== Secreted tripeptidyl aminopeptidase (SCO2761), Streptomyces coelicolor ==

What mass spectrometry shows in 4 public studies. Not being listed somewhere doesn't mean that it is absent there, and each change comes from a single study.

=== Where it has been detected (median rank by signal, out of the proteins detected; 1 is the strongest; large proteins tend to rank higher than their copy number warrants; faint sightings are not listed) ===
cultured cells; rank 750 of 1800 (4 studies, 180 to 1100)

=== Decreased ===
Streptomyces coelicolor colonies grown on SFM agar; strain 8H1B vs wild type: 1.6-fold (n=3)
Streptomyces coelicolor colonies grown on SFM agar; strain 9H1B vs wild type: 1.8-fold (n=3)